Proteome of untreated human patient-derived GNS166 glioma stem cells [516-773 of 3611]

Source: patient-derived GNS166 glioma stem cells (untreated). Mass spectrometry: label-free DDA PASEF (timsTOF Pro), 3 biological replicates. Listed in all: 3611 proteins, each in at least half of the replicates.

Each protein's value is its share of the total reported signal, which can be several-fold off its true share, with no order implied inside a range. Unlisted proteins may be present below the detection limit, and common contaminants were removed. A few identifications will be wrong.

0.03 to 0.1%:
{"gene": "ABCF1", "name": "ATP-binding cassette sub-family F member 1"}
{"gene": "ACAT1", "name": "Acetyl-CoA acetyltransferase, mitochondrial"}
{"gene": "ACIN1", "name": "Apoptotic chromatin condensation inducer in the nucleus"}
{"gene": "ACOT9", "name": "Acyl-coenzyme A thioesterase 9, mitochondrial"}
{"gene": "ACSL4", "name": "Long-chain-fatty-acid--CoA ligase 4"}
{"gene": "ADAR", "name": "Double-stranded RNA-specific adenosine deaminase"}
{"gene": "ADD1", "name": "Alpha-adducin"}
{"gene": "ADH5", "name": "Alcohol dehydrogenase class-3"}
{"gene": "ADSS2", "name": "Adenylosuccinate synthetase isozyme 2"}
{"gene": "AGPS", "name": "Alkyldihydroxyacetonephosphate synthase, peroxisomal"}
{"gene": "ALDH7A1", "name": "Alpha-aminoadipic semialdehyde dehydrogenase"}
{"gene": "ANXA6", "name": "Annexin A6"}
{"gene": "ARHGDIA", "name": "Rho GDP-dissociation inhibitor 1"}
{"gene": "ARPC2", "name": "Actin-related protein 2/3 complex subunit 2"}
{"gene": "ARPC4", "name": "Actin-related protein 2/3 complex subunit 4"}
{"gene": "ATP5MK", "name": "ATP synthase F(0) complex subunit k, mitochondrial"}
{"gene": "ATXN10", "name": "Ataxin-10"}
{"gene": "BAZ1B", "name": "Tyrosine-protein kinase BAZ1B"}
{"gene": "CAPN2", "name": "Calpain-2 catalytic subunit"}
{"gene": "CAPZB", "name": "F-actin-capping protein subunit beta"}
{"gene": "CBR1", "name": "Carbonyl reductase [NADPH] 1"}
{"gene": "CD151", "name": "CD151 antigen"}
{"gene": "CD59", "name": "CD59 glycoprotein"}
{"gene": "CDC37", "name": "Hsp90 co-chaperone Cdc37"}
{"gene": "CDKN2A", "name": "Tumor suppressor ARF"}
{"gene": "CERS2", "name": "Ceramide synthase 2"}
{"gene": "CHD1L", "name": "Chromodomain-helicase-DNA-binding protein 1-like"}
{"gene": "CISD2", "name": "CDGSH iron-sulfur domain-containing protein 2"}
{"gene": "CLIC4", "name": "Chloride intracellular channel protein 4"}
{"gene": "CNN2", "name": "Calponin-2"}
{"gene": "CNP", "name": "2',3'-cyclic-nucleotide 3'-phosphodiesterase"}
{"gene": "COPG1", "name": "Coatomer subunit gamma-1"}
{"gene": "CRAT", "name": "Carnitine O-acetyltransferase"}
{"gene": "CTNNB1", "name": "Catenin beta-1"}
{"gene": "CTNNBL1", "name": "Beta-catenin-like protein 1"}
{"gene": "CTPS1", "name": "CTP synthase 1"}
{"gene": "DAP3", "name": "Small ribosomal subunit protein mS29"}
{"gene": "DARS1", "name": "Aspartate--tRNA ligase, cytoplasmic"}
{"gene": "DCXR", "name": "L-xylulose reductase"}
{"gene": "DDT", "name": "D-dopachrome decarboxylase"}
{"gene": "DDX39B", "name": "Spliceosome RNA helicase DDX39B"}
{"gene": "DDX6", "name": "Probable ATP-dependent RNA helicase DDX6"}
{"gene": "DECR1", "name": "2,4-dienoyl-CoA reductase [(3E)-enoyl-CoA-producing], mitochondrial"}
{"gene": "DHX30", "name": "ATP-dependent RNA helicase DHX30"}
{"gene": "DIAPH1", "name": "Protein diaphanous homolog 1"}
{"gene": "DYNC1LI1", "name": "Cytoplasmic dynein 1 light intermediate chain 1"}
{"gene": "DYNC1LI2", "name": "Cytoplasmic dynein 1 light intermediate chain 2"}
{"gene": "EBP", "name": "3-beta-hydroxysteroid-Delta(8),Delta(7)-isomerase"}
{"gene": "ECHS1", "name": "Enoyl-CoA hydratase, mitochondrial"}
{"gene": "EFTUD2", "name": "116 kDa U5 small nuclear ribonucleoprotein component"}
{"gene": "EIF2S1", "name": "Eukaryotic translation initiation factor 2 subunit 1"}
{"gene": "EIF3C", "name": "Eukaryotic translation initiation factor 3 subunit C"}
{"gene": "EIF3L", "name": "Eukaryotic translation initiation factor 3 subunit L"}
{"gene": "EIF5", "name": "Eukaryotic translation initiation factor 5"}
{"gene": "EIF5A", "name": "Eukaryotic translation initiation factor 5A-1"}
{"gene": "EPB41L2", "name": "Band 4.1-like protein 2"}
{"gene": "EPHA2", "name": "Ephrin type-A receptor 2"}
{"gene": "EPHX1", "name": "Epoxide hydrolase 1"}
{"gene": "FARSB", "name": "Phenylalanine--tRNA ligase beta subunit"}
{"gene": "FKBP10", "name": "Peptidyl-prolyl cis-trans isomerase FKBP10"}
{"gene": "FUS", "name": "RNA-binding protein FUS"}
{"gene": "GLO1", "name": "Lactoylglutathione lyase"}
{"gene": "GMPS", "name": "GMP synthase [glutamine-hydrolyzing]"}
{"gene": "GNB1", "name": "Guanine nucleotide-binding protein G(I)/G(S)/G(T) subunit beta-1"}
{"gene": "GRHPR", "name": "Glyoxylate reductase/hydroxypyruvate reductase"}
{"gene": "GTF2I", "name": "General transcription factor II-I"}
{"gene": "H1-10", "name": "Histone H1.10"}
{"gene": "H2AC21", "name": "Histone H2A type 2-B"}
{"gene": "HCFC1", "name": "Host cell factor 1"}
{"gene": "HEATR1", "name": "HEAT repeat-containing protein 1"}
{"gene": "HLA-A", "name": "HLA class I histocompatibility antigen, A alpha chain"}
{"gene": "HNRNPH1", "name": "Heterogeneous nuclear ribonucleoprotein H"}
{"gene": "HSPB1", "name": "Heat shock protein beta-1"}
{"gene": "HSPE1", "name": "10 kDa heat shock protein, mitochondrial"}
{"gene": "HUWE1", "name": "E3 ubiquitin-protein ligase HUWE1"}
{"gene": "KARS1", "name": "Lysine--tRNA ligase"}
{"gene": "KPNA4", "name": "Importin subunit alpha-3"}
{"gene": "KTN1", "name": "Kinectin"}
{"gene": "LIMA1", "name": "LIM domain and actin-binding protein 1"}
{"gene": "LMAN1", "name": "Protein ERGIC-53"}
{"gene": "LONP1", "name": "Lon protease homolog, mitochondrial"}
{"gene": "MAP1A", "name": "Microtubule-associated protein 1A"}
{"gene": "MAPK1", "name": "Mitogen-activated protein kinase 1"}
{"gene": "MCM4", "name": "DNA replication licensing factor MCM4"}
{"gene": "MCM6", "name": "DNA replication licensing factor MCM6"}
{"gene": "MOGS", "name": "Mannosyl-oligosaccharide glucosidase"}
{"gene": "MORC3", "name": "MORC family CW-type zinc finger protein 3"}
{"gene": "NAA15", "name": "N-alpha-acetyltransferase 15, NatA auxiliary subunit"}
{"gene": "NAXE", "name": "NAD(P)H-hydrate epimerase"}
{"gene": "NDUFA13", "name": "NADH dehydrogenase [ubiquinone] 1 alpha subcomplex subunit 13"}
{"gene": "NDUFAB1", "name": "Acyl carrier protein, mitochondrial"}
{"gene": "NDUFS2", "name": "NADH dehydrogenase [ubiquinone] iron-sulfur protein 2, mitochondrial"}
{"gene": "NIBAN2", "name": "Protein Niban 2"}
{"gene": "NME1", "name": "Nucleoside diphosphate kinase A"}
{"gene": "NOMO2", "name": "BOS complex subunit NOMO2"}
{"gene": "NOP2", "name": "28S rRNA (cytosine(4447)-C(5))-methyltransferase"}
{"gene": "NPLOC4", "name": "Nuclear protein localization protein 4 homolog"}
{"gene": "NSF", "name": "Vesicle-fusing ATPase"}
{"gene": "NUP210", "name": "Nuclear pore membrane glycoprotein 210"}
{"gene": "OAT", "name": "Ornithine aminotransferase, mitochondrial"}
{"gene": "OGDH", "name": "2-oxoglutarate dehydrogenase complex component E1"}
{"gene": "PAK2", "name": "Serine/threonine-protein kinase PAK 2"}
{"gene": "PDHB", "name": "Pyruvate dehydrogenase E1 component subunit beta, mitochondrial"}
{"gene": "PDLIM5", "name": "PDZ and LIM domain protein 5"}
{"gene": "PFKL", "name": "ATP-dependent 6-phosphofructokinase, liver type"}
{"gene": "PFN1", "name": "Profilin-1"}
{"gene": "PGM1", "name": "Phosphoglucomutase-1"}
{"gene": "PGRMC2", "name": "Membrane-associated progesterone receptor component 2"}
{"gene": "PLIN3", "name": "Perilipin-3"}
{"gene": "POR", "name": "NADPH--cytochrome P450 reductase"}
{"gene": "PRDX5", "name": "Peroxiredoxin-5, mitochondrial"}
{"gene": "PRMT5", "name": "Protein arginine N-methyltransferase 5"}
{"gene": "PSAT1", "name": "Phosphoserine aminotransferase"}
{"gene": "PSMA1", "name": "Proteasome subunit alpha type-1"}
{"gene": "PSMA5", "name": "Proteasome subunit alpha type-5"}
{"gene": "PSMB4", "name": "Proteasome subunit beta type-4"}
{"gene": "PSME1", "name": "Proteasome activator complex subunit 1"}
{"gene": "PTK7", "name": "Inactive tyrosine-protein kinase 7"}
{"gene": "RAB1A", "name": "Ras-related protein Rab-1A"}
{"gene": "RAB2A", "name": "Ras-related protein Rab-2A"}
{"gene": "RANGAP1", "name": "Ran GTPase-activating protein 1"}
{"gene": "RAP1B", "name": "Ras-related protein Rap-1b"}
{"gene": "RDH11", "name": "Retinol dehydrogenase 11"}
{"gene": "RECQL", "name": "ATP-dependent DNA helicase Q1"}
{"gene": "REEP5", "name": "Receptor expression-enhancing protein 5"}
{"gene": "RER1", "name": "Protein RER1"}
{"gene": "RHOC", "name": "Rho-related GTP-binding protein RhoC"}
{"gene": "RNH1", "name": "Ribonuclease inhibitor"}
{"gene": "RPA1", "name": "Replication protein A 70 kDa DNA-binding subunit"}
{"gene": "RPL28", "name": "Large ribosomal subunit protein eL28"}
{"gene": "RPL34", "name": "Large ribosomal subunit protein eL34"}
{"gene": "RPS29", "name": "Small ribosomal subunit protein uS14"}
{"gene": "SACM1L", "name": "Phosphatidylinositol-3-phosphatase SAC1"}
{"gene": "SAMM50", "name": "Sorting and assembly machinery component 50 homolog"}
{"gene": "SCAMP3", "name": "Secretory carrier-associated membrane protein 3"}
{"gene": "SCCPDH", "name": "Saccharopine dehydrogenase-like oxidoreductase"}
{"gene": "SEC22B", "name": "Vesicle-trafficking protein SEC22b"}
{"gene": "SEC61A1", "name": "Protein transport protein Sec61 subunit alpha isoform 1"}
{"gene": "SEC63", "name": "Translocation protein SEC63 homolog"}
{"gene": "SEPTIN7", "name": "Septin-7"}
{"gene": "SF3B1", "name": "Splicing factor 3B subunit 1"}
{"gene": "SLC12A2", "name": "Solute carrier family 12 member 2"}
{"gene": "SLC25A10", "name": "Mitochondrial dicarboxylate carrier"}
{"gene": "SNRNP70", "name": "U1 small nuclear ribonucleoprotein 70 kDa"}
{"gene": "SQSTM1", "name": "Sequestosome-1"}
{"gene": "SRP14", "name": "Signal recognition particle 14 kDa protein"}
{"gene": "SRP72", "name": "Signal recognition particle subunit SRP72"}
{"gene": "SRPRA", "name": "Signal recognition particle receptor subunit alpha"}
{"gene": "SRPRB", "name": "Signal recognition particle receptor subunit beta"}
{"gene": "SRRM2", "name": "Serine/arginine repetitive matrix protein 2"}
{"gene": "SRRT", "name": "Serrate RNA effector molecule homolog"}
{"gene": "SRSF7", "name": "Serine/arginine-rich splicing factor 7"}
{"gene": "STOML2", "name": "Stomatin-like protein 2, mitochondrial"}
{"gene": "STT3A", "name": "Dolichyl-diphosphooligosaccharide--protein glycosyltransferase subunit STT3A"}
{"gene": "SURF4", "name": "Surfeit locus protein 4"}
{"gene": "TARS1", "name": "Threonine--tRNA ligase 1, cytoplasmic"}
{"gene": "THY1", "name": "Thy-1 membrane glycoprotein"}
{"gene": "TIMM44", "name": "Mitochondrial import inner membrane translocase subunit TIM44"}
{"gene": "TM9SF3", "name": "Transmembrane 9 superfamily member 3"}
{"gene": "TMED7", "name": "Transmembrane emp24 domain-containing protein 7"}
{"gene": "TMT1A", "name": "Thiol S-methyltransferase TMT1A"}
{"gene": "TMX1", "name": "Thioredoxin-related transmembrane protein 1"}
{"gene": "TOMM70", "name": "Mitochondrial import receptor subunit TOM70"}
{"gene": "TOP2B", "name": "DNA topoisomerase 2-beta"}
{"gene": "TRA2B", "name": "Transformer-2 protein homolog beta"}
{"gene": "TUBB6", "name": "Tubulin beta-6 chain"}
{"gene": "TXN", "name": "Thioredoxin"}
{"gene": "U2AF1L5", "name": "Splicing factor U2AF 35 kDa subunit-like protein"}
{"gene": "UQCRC1", "name": "Cytochrome b-c1 complex subunit 1, mitochondrial"}
{"gene": "USO1", "name": "General vesicular transport factor p115"}
{"gene": "USP5", "name": "Ubiquitin carboxyl-terminal hydrolase 5"}
{"gene": "UTRN", "name": "Utrophin"}
{"gene": "VAPA", "name": "Vesicle-associated membrane protein-associated protein A"}
{"gene": "VAPB", "name": "Vesicle-associated membrane protein-associated protein B/C"}
{"gene": "YARS1", "name": "Tyrosine--tRNA ligase, cytoplasmic"}
{"gene": "YWHAQ", "name": "14-3-3 protein theta"}
{"gene": "ZNF326", "name": "DBIRD complex subunit ZNF326"}

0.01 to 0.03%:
{"gene": "ACAA1", "protein name": "3-ketoacyl-CoA thiolase, peroxisomal"}
{"gene": "ACTR1A", "protein name": "Alpha-centractin"}
{"gene": "ANP32A", "protein name": "Acidic leucine-rich nuclear phosphoprotein 32 family member A"}
{"gene": "AP2B1", "protein name": "AP-2 complex subunit beta"}
{"gene": "APEH", "protein name": "Acylamino-acid-releasing enzyme"}
{"gene": "ARHGAP1", "protein name": "Rho GTPase-activating protein 1"}
{"gene": "BCLAF1", "protein name": "Bcl-2-associated transcription factor 1"}
{"gene": "CADM1", "protein name": "Cell adhesion molecule 1"}
{"gene": "CALD1", "protein name": "Caldesmon"}
{"gene": "CAPZA1", "protein name": "F-actin-capping protein subunit alpha-1"}
{"gene": "CDC42", "protein name": "Cell division control protein 42 homolog"}
{"gene": "CDK1", "protein name": "Cyclin-dependent kinase 1"}
{"gene": "CHMP5", "protein name": "Charged multivesicular body protein 5"}
{"gene": "COL11A1", "protein name": "Collagen alpha-1(XI) chain"}
{"gene": "CPNE1", "protein name": "Copine-1"}
{"gene": "DCTN1", "protein name": "Dynactin subunit 1"}
{"gene": "DLAT", "protein name": "Dihydrolipoyllysine-residue acetyltransferase component of pyruvate dehydrogenase complex, mitochondrial"}
{"gene": "DLST", "protein name": "Dihydrolipoyllysine-residue succinyltransferase component of 2-oxoglutarate dehydrogenase complex, mitochondrial"}
{"gene": "ECI2", "protein name": "Enoyl-CoA delta isomerase 2"}
{"gene": "EIF2S2", "protein name": "Eukaryotic translation initiation factor 2 subunit 2"}
{"gene": "EIF3D", "protein name": "Eukaryotic translation initiation factor 3 subunit D"}
{"gene": "EIF3G", "protein name": "Eukaryotic translation initiation factor 3 subunit G"}
{"gene": "EIF6", "protein name": "Eukaryotic translation initiation factor 6"}
{"gene": "ERP44", "protein name": "Endoplasmic reticulum resident protein 44"}
{"gene": "FAM50A", "protein name": "Protein FAM50A"}
{"gene": "FKBP4", "protein name": "Peptidyl-prolyl cis-trans isomerase FKBP4"}
{"gene": "FLII", "protein name": "Protein flightless-1 homolog"}
{"gene": "FUBP1", "protein name": "Far upstream element-binding protein 1"}
{"gene": "GFPT1", "protein name": "Glutamine--fructose-6-phosphate aminotransferase [isomerizing] 1"}
{"gene": "GGH", "protein name": "Gamma-glutamyl hydrolase"}
{"gene": "GNG5", "protein name": "Guanine nucleotide-binding protein G(I)/G(S)/G(O) subunit gamma-5"}
{"gene": "GTPBP4", "protein name": "GTP-binding protein 4"}
{"gene": "H2AJ", "protein name": "Histone H2A.J"}
{"gene": "HAT1", "protein name": "Histone acetyltransferase type B catalytic subunit"}
{"gene": "HINT1", "protein name": "Adenosine 5'-monophosphoramidase HINT1"}
{"gene": "HLA-C", "protein name": "HLA class I histocompatibility antigen, C alpha chain"}
{"gene": "HSPA4L", "protein name": "Heat shock 70 kDa protein 4L"}
{"gene": "IDH3A", "protein name": "Isocitrate dehydrogenase [NAD] subunit alpha, mitochondrial"}
{"gene": "IDI1", "protein name": "Isopentenyl-diphosphate Delta-isomerase 1"}
{"gene": "LARP1", "protein name": "La-related protein 1"}
{"gene": "LETM1", "protein name": "Mitochondrial proton/calcium exchanger protein"}
{"gene": "LRRC47", "protein name": "Leucine-rich repeat-containing protein 47"}
{"gene": "LSS", "protein name": "Lanosterol synthase"}
{"gene": "MACF1", "protein name": "Microtubule-actin cross-linking factor 1, isoforms 1/2/3/4/5"}
{"gene": "MCCC2", "protein name": "Methylcrotonoyl-CoA carboxylase beta chain, mitochondrial"}
{"gene": "MMUT", "protein name": "Methylmalonyl-CoA mutase, mitochondrial"}
{"gene": "MSMO1", "protein name": "Methylsterol monooxygenase 1"}
{"gene": "MYH10", "protein name": "Myosin-10"}
{"gene": "NAE1", "protein name": "NEDD8-activating enzyme E1 regulatory subunit"}
{"gene": "NDUFA4", "protein name": "Cytochrome c oxidase subunit NDUFA4"}
{"gene": "NDUFA9", "protein name": "NADH dehydrogenase [ubiquinone] 1 alpha subcomplex subunit 9, mitochondrial"}
{"gene": "NIPSNAP2", "protein name": "Protein NipSnap homolog 2"}
{"gene": "NOP58", "protein name": "Nucleolar protein 58"}
{"gene": "NQO1", "protein name": "NAD(P)H dehydrogenase [quinone] 1"}
{"gene": "PALLD", "protein name": "Palladin"}
{"gene": "PDCD6IP", "protein name": "Programmed cell death 6-interacting protein"}
{"gene": "PDS5A", "protein name": "Sister chromatid cohesion protein PDS5 homolog A"}
{"gene": "PLP2", "protein name": "Proteolipid protein 2"}
{"gene": "PSMB2", "protein name": "Proteasome subunit beta type-2"}
{"gene": "PSMC6", "protein name": "26S proteasome regulatory subunit 10B"}
{"gene": "PSMD4", "protein name": "26S proteasome non-ATPase regulatory subunit 4"}
{"gene": "RBBP7", "protein name": "Histone-binding protein RBBP7"}
{"gene": "RO60", "protein name": "RNA-binding protein RO60"}
{"gene": "S100A11", "protein name": "Protein S100-A11"}
{"gene": "SEC31A", "protein name": "Protein transport protein Sec31A"}
{"gene": "SEPTIN9", "protein name": "Septin-9"}
{"gene": "SLC25A24", "protein name": "Mitochondrial adenyl nucleotide antiporter SLC25A24"}
{"gene": "SNU13", "protein name": "NHP2-like protein 1"}
{"gene": "STAT1", "protein name": "Signal transducer and activator of transcription 1-alpha/beta"}
{"gene": "STAU1", "protein name": "Double-stranded RNA-binding protein Staufen homolog 1"}
{"gene": "STIM1", "protein name": "Stromal interaction molecule 1"}
{"gene": "TOMM34", "protein name": "Mitochondrial import receptor subunit TOM34"}
{"gene": "TSN", "protein name": "Translin"}
{"gene": "U2SURP", "protein name": "U2 snRNP-associated SURP motif-containing protein"}
{"gene": "UBA2", "protein name": "SUMO-activating enzyme subunit 2"}
{"gene": "UBR1", "protein name": "E3 ubiquitin-protein ligase UBR1"}
{"gene": "UPP1", "protein name": "Uridine phosphorylase 1"}
{"gene": "USP39", "protein name": "Ubiquitin carboxyl-terminal hydrolase 39"}
{"gene": "VAMP3", "protein name": "Vesicle-associated membrane protein 3"}
{"gene": "XRN2", "protein name": "5'-3' exoribonuclease 2"}
{"gene": "ZMPSTE24", "protein name": "CAAX prenyl protease 1 homolog"}